Title: Proteins co-purifying with GFP-tagged HAPSTR1 versus GFP alone in human RPE1 p53-null cells

HAPSTR1 (formerly C16orf72) is a nuclear protein that the study links to the HECT-type E3 ubiquitin ligase HUWE1 and to keeping chromatin-bound proteins in check. Human telomerase-immortalised retinal pigment epithelial cells (RPE1) lacking p53 were engineered to express eGFP-HAPSTR1 or eGFP alone from a doxycycline-inducible promoter. Lysates were captured on anti-GFP nanobody beads, so proteins enriched over the eGFP-only control are candidate HAPSTR1 binding partners.

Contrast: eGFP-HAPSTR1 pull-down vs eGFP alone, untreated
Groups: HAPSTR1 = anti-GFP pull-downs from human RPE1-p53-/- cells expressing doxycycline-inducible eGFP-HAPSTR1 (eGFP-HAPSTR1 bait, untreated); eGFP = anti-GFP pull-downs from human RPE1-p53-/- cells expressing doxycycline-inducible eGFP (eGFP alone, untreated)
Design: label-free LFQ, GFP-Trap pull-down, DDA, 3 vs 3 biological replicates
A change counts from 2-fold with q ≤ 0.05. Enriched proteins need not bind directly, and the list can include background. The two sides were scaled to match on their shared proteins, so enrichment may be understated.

Of 974 proteins compared, 2 were enriched.

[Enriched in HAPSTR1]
HUWE1 (E3 ubiquitin-protein ligase HUWE1)  1200-fold, 3/3 agree

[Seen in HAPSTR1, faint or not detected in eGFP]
HAPSTR1 (HUWE1-associated protein modifying stress responses 1)  3/3 replicates

HUWE1 stands out as an enriched partner, and its enrichment is very large, matching the authors' model in which HAPSTR1 recruits HUWE1 to chromatin. The bait itself is detected only in the HAPSTR1 pull-downs. Fold values this large partly reflect near-background signal in the control.